GDA1/CD39 family protein, expressed (LOC_Os11g25260) in Oryza sativa

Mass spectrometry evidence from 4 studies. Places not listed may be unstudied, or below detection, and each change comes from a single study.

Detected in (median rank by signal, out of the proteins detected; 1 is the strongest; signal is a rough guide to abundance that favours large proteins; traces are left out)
* leaf; #1100 of 6200 (3 studies, 980 to 3700)
* shoot (Oryza sativa with Rhizoctonia solani); #1800 of 4300 (1 study)
* shoot; #1800 of 4300 (1 study)
* leaf (Oryza sativa with Magnaporthe oryzae); #1500 of 2300 (1 study)